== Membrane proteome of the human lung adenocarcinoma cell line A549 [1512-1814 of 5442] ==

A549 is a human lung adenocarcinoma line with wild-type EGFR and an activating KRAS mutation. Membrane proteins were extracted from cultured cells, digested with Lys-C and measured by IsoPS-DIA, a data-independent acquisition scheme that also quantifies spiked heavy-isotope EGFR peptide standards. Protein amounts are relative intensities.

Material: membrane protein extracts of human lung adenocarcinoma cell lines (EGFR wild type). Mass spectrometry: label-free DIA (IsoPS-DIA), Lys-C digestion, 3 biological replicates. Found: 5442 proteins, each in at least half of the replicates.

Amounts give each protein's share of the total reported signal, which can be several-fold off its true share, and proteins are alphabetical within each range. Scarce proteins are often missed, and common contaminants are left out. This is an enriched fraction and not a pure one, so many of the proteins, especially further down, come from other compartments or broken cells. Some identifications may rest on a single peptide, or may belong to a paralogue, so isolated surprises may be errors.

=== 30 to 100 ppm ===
symbol	accession
AARS1	P49588
ABCA3	Q99758
ABCF1	Q8NE71
ABHD10	Q9NUJ1
ACER3	Q9NUN7
ACOT8	O14734
ACSL4	O60488
ADAM17	P78536
ADCY3	O60266
AGPAT2	O15120
AGRN	O00468
ALG10	Q5BKT4
ANXA11	P50995
AP1G1	O43747
AP1M1	Q9BXS5
AP2A1	O95782
ARAP1	Q96P48
ARF3/ARF1	P61204
ARFRP1	Q13795
ARL15	Q9NXU5
ARL6	Q9H0F7
ARMC1	Q9NVT9
ARMC10	Q8N2F6
ARPC3	O15145
ARSL	P51690
ATL2	Q8NHH9
ATP2A1	O14983
ATP6V1E1	P36543
ATP9B	O43861
BST1	Q10588
BUB3	O43684
BZW1	Q7L1Q6
BZW2	Q9Y6E2
C3orf33	Q6P1S2
CAD	P27708
CAP1	Q01518
CCDC127	Q96BQ5
CDK1	P06493
CDKAL1	Q5VV42
CFAP74	Q9C0B2
CHCHD2	Q9Y6H1
CHID1	Q9BWS9
CHSY1	Q86X52
CLDN1	O95832
CLN6	Q9NWW5
CMTM6	Q9NX76
COPG1	Q9Y678
COPS6	Q7L5N1
COQ2	Q96H96
COQ6	Q9Y2Z9
COTL1	Q14019
COX10	Q12887
CPNE3	O75131
CPNE8	Q86YQ8
CPOX	P36551
CPT2	P23786
CTDSP1	Q9GZU7
CTNNA1	P35221
CTNNB1	P35222
CTSL3P	Q5NE16
CYB561	P49447
DAB2	P98082
DDB1	Q16531
DDX18	Q9NVP1
DDX23	Q9BUQ8
DDX28	Q9NUL7
DDX56	Q9NY93
DHRS1	Q96LJ7
DIMT1	Q9UNQ2
DNAJB1	P25685
DNAJB12	Q9NXW2
DNAJB14	Q8TBM8
DNAJC13	O75165
DNAJC25	Q9H1X3
DPYSL2	Q16555
DSG2	Q14126
DSTN	P60981
ECPAS	Q5VYK3
EDIL3	O43854
EEA1	Q15075
EFNB1	P98172
EHHADH	Q08426
EIF2AK2	P19525
EIF3B	P55884
EIF3L	Q9Y262
EIF4G1	Q04637
ELOVL6	Q9H5J4
ENC1	O14682
EPB41L2	O43491
EPB41L5	Q9HCM4
EPHB4	P54760
ERAL1	O75616
ERAP1	Q9NZ08
ERLEC1	Q96DZ1
ETF1	P62495
EXOG	Q9Y2C4
FAM234A	Q9H0X4
FAT1	Q14517
FH	P07954
FKBP4	Q02790
FKBP8	Q14318
FKBP9	O95302
FTH1	P02794
GARS1	P41250
GART	P22102
GATD3	P0DPI2
GBF1	Q92538
GLDC	P23378
GLIPR2	Q9H4G4
GMPS	P49915
GNAS	P63092
GPAT4	Q86UL3
GPC1	P35052
GPR108	Q9NPR9
GSPT1	P15170
GTPBP4	Q9BZE4
H2AZ1	P0C0S5
H2AZ2	Q71UI9
HARS2	P49590
HAVCR1	Q96D42
HEATR1	Q9H583
HSPA13	P48723
HSPH1	Q92598
IER3IP1	Q9Y5U9
IGF2BP3	O00425
IGSF8	Q969P0
IL1R1	P14778
ILK	Q13418
INSR	P06213
IST1	P53990
ITFG1	Q8TB96
ITM2C	Q9NQX7
JTB	O76095
KCT2	Q8NC54
KIRREL1	Q96J84
KPNA2	P52292
LAMC1	P11047
LAPTM4A	Q15012
LAPTM4B	Q86VI4
LMF2	Q9BU23
LPIN2	Q92539
LRP5	O75197
MANEA	Q5SRI9
MARS1	P56192
MAT2A	P31153
MBTPS1	Q14703
MCCC1	Q96RQ3
MELTF	P08582
MFGE8	Q08431
MGAT2	Q10469
MGAT5	Q09328
MGRN1	O60291
MICU2	Q8IYU8
MPV17	P39210
MRPL13	Q9BYD1
MRPL33	O75394
MRPL39	Q9NYK5
MRPL49	Q13405
MRPL9	Q9BYD2
MRPS14	O60783
MRPS27	Q92552
MRPS30	Q9NP92
MRPS35	P82673
MSH6	P52701
MTHFD2	P13995
MTHFS	P49914
MYDGF	Q969H8
MYL6	P60660
MYO19	Q96H55
MYO9B	Q13459
NAPA	P54920
NCKAP1	Q9Y2A7
NDFIP1	Q9BT67
NDUFV1	P49821
NEFL	P07196
NINJ1	Q92982
NPEPPS	P55786
NQO1	P15559
NRCAM	Q92823
NTPCR	Q9BSD7
NUP133	Q8WUM0
NUP155	O75694
NUP205	Q92621
NUP93	Q8N1F7
NXF1	Q9UBU9
OCC1	Q8TAD7
ODAD3	A5D8V7
OMA1	Q96E52
PAFAH1B2	P68402
PAICS	P22234
PARP16	Q8N5Y8
PBK	Q96KB5
PCCA	P05165
PDF	Q9HBH1
PDZD8	Q8NEN9
PET100	P0DJ07
PIGN	O95427
PITPNB	P48739
PLD3	Q8IV08
PRAF2	O60831
PRORP	O15091
PRPF19	Q9UMS4
PRSS23	O95084
PSMA1	P25786
PSMA2	P25787
PSMB1	P20618
PSMD14	O00487
PSMD5	Q16401
PSME3	P61289
PTDSS1	P48651
PTGES3	Q15185
PTPRG	P23470
PTPRZ1	P23471
PUM3	Q15397
PXMP4	Q9Y6I8
RAB22A	Q9UL26
RAB23	Q9ULC3
RAB33B	Q9H082
RAB4A	P20338
RANBP2	P49792
RANGAP1	P46060
RBM14	Q96PK6
REEP4	Q9H6H4
RHBDD2	Q6NTF9
RHOB	P62745
RMDN2	Q96LZ7
RPL35	P42766
RPS10	P46783
RPS27L	Q71UM5
RTCB	Q9Y3I0
RTN2	O75298
S100P	P25815
SCAP	Q12770
SDF2L1	Q9HCN8
SDHA	P31040
SERP2/SERP1	Q8N6R1
SERPINE1	P05121
SGCD	Q92629
SLC25A15	Q9Y619
SLC25A16	P16260
SLC25A40	Q8TBP6
SLC30A9	Q6PML9
SLC39A6	Q13433
SLC46A3	Q7Z3Q1
SLC5A3	P53794
SLC9A1	P19634
SLC9A8	Q9Y2E8
SMC2	O95347
SMIM22	K7EJ46
SMPDL3B	Q92485
SNRPF	P62306
SPRYD7	Q5W111
SRC	P12931
SREBF1	P36956
SRP14	P37108
ST13	P50502
ST7	Q9NRC1
STRA6	Q9BX79
STX7	O15400
SVIP	Q8NHG7
TAGLN2	P37802
TARDBP	Q13148
TBL3	Q12788
TBRG4	Q969Z0
TBXAS1	P24557
THOC2	Q8NI27
THOC3	Q96J01
TIMM29	Q9BSF4
TMED1	Q13445
TMEM115	Q12893
TMEM120B	A0PK00
TMEM141	Q96I45
TMEM161B	Q8NDZ6
TMEM18	Q96B42
TMEM39A	Q9NV64
TMEM39B	Q9GZU3
TMEM50B	P56557
TMEM51	Q9NW97
TMEM62	Q0P6H9
TNFRSF10B	O14763
TNPO1	Q92973
TNS3	Q68CZ2
TOMM20	Q15388
TOMM40L	Q969M1
TOR3A	Q9H497
TRAM1	Q15629
TRIM13	O60858
TSPAN9	O75954
TUBB3	Q13509
TWNK	Q96RR1
U2AF2	P26368
UBA2	Q9UBT2
UGCG	Q16739
UGP2	Q16851
UPK1B	O75841
VPS13A	Q96RL7
VWA8	A3KMH1
WLS	Q5T9L3
XPR1	Q9UBH6
YBEY	P58557
YWHAG	P61981
ZDHHC17	Q8IUH5
ZNRF3	Q9ULT6